== Pro-Ile ==

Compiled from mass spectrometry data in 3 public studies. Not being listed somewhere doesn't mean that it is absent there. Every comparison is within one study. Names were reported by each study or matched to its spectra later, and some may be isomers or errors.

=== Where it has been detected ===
- cecal contents (Mus musculus) | 1 study
- cecal contents (Mus musculus with Eggerthella lenta) | 1 study
- large intestine contents (Mus musculus) | 1 study
- large intestine contents (Mus musculus with Eggerthella lenta) | 1 study
- small intestine contents (Mus musculus) | 1 study
- small intestine contents (Mus musculus with Eggerthella lenta) | 1 study
- feces (Mus musculus) | 1 study
- CD8+ T cells (Mus musculus) | 1 study

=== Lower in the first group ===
- high-cellulose purified diet with 1.9% inulin vs low-fiber purified diet, both with anti-PD-1 — feces of female C57BL/6J mice bearing subcutaneous tumors — 17× (n=6)